Solanum lycopersicum Fatty acid hydroperoxide lyase, chloroplastic (HPL) [K4CF70]

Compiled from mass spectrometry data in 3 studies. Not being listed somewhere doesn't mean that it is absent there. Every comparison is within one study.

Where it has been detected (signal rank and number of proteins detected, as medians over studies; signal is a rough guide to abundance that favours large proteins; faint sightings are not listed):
  stamen — no. 370 of 2100 (1 study)
  leaf — no. 870 of 2100 (1 study)

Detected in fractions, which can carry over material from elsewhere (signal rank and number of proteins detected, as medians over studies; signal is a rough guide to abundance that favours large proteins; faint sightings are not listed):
  phloem exudate — no. 160 of 1900 (1 study)